## PIGL N-acetylglucosaminylphosphatidylinositol deacetylase in Sus scrofa

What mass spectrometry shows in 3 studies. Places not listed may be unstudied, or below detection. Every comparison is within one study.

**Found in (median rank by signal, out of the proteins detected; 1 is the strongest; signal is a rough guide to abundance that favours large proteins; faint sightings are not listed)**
pancreas — no. 3000 of 6900 (1 study)
anterior pituitary cells — no. 3500 of 6400 (1 study)
pancreatic ductal organoids — no. 5600 of 8300 (1 study)